# Zic2, Zinc finger protein ZIC 2, Mus musculus

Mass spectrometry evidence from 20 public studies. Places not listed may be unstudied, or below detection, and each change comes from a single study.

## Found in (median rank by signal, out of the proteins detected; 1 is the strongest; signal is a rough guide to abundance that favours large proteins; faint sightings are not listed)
  pluripotent stem cells [#2000 of 7000 (1 study)]
  cerebellum [#2200 of 6300 (6 studies, 1100 to 3000)]
  embryonic stem cells [#3200 of 6100 (3 studies, 2200 to 3800)]
  GT1-7 cells [#2800 of 4200 (1 study)]
  brain endothelial cells [#4700 of 7200 (1 study)]
  brain [#6600 of 9900 (1 study)]

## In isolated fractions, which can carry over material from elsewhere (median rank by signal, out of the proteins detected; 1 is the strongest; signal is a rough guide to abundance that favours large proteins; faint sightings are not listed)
  embryonic stem cells, chromatin [#490 of 3500 (2 studies, 460 to 520)]
  pluripotent stem cells, chromatin [#870 of 5600 (1 study)]

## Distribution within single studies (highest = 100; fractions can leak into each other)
  cerebellum 100
  cerebellum 100, septum 21, striatum 15, olfactory bulb 10

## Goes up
  mouse embryonic stem cells (E14TG2a) differentiated towards epiblast-like cells; 6 h of epiblast-like cell induction vs untreated: 2.3-fold (n=4)
  mouse embryonic stem cells (E14TG2a) differentiated towards epiblast-like cells; 24 h of epiblast-like cell induction vs untreated: 3.8-fold (n=4)
  mouse embryonic stem cells (E14TG2a) differentiated towards epiblast-like cells; 48 h of epiblast-like cell induction vs untreated: 4.3-fold (n=4)
  mouse embryonic stem cells (E14TG2a) differentiated towards epiblast-like cells; 72 h of epiblast-like cell induction vs untreated: 4.9-fold (n=4)
  female 1.8 XX mouse embryonic stem cells; XO vs XX wild type: 1.5-fold (n=6)
  epiblast-like cells differentiated for 48 h from mouse J1 embryonic stem cells vs naive mouse J1 embryonic stem cells cultured in 2i/LIF; epiblast-like cells (48 h differentiation) vs naive embryonic stem cells, both wild type: 1.6-fold (n=3)
  mouse embryonic stem cell-derived gastruloids; 48 h vs 0 h: 4.1-fold (n=3)
  mouse embryonic stem cell-derived gastruloids; 72 h vs 0 h: 3.9-fold (n=3)
  mouse embryonic stem cell-derived gastruloids; 96 h vs 0 h: 1.8-fold (n=3)

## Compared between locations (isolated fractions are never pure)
  Mus musculus; brain capillary fraction vs whole brain lysate: 6.3-fold higher (n=4)
  Mus musculus; cerebellum vs frontal cortex: quantified only in Cerebellum (n=8)
  mouse neural stem cells; nucleus vs whole cell input: 3-fold higher (n=4)
  mouse neural stem cells; nucleus vs cytosol: quantified only in nucleus (n=4)